Rsm22-cox11 tandem protein 1, mitochondrial (cox1101) in Schizosaccharomyces pombe

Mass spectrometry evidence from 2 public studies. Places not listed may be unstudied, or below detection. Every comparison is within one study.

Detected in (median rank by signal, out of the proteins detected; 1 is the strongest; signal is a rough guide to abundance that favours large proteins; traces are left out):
- cultured cells	#2400 of 3600 (1 study)

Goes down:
- phosphate-free medium for 8 h vs before starvation, in Schizosaccharomyces pombe whole-cell lysates: 1.5x
- phosphate-free medium for 12 h vs before starvation, in Schizosaccharomyces pombe whole-cell lysates: 1.7x
- phosphate-free medium for 24 h vs before starvation, in Schizosaccharomyces pombe whole-cell lysates: 1.7x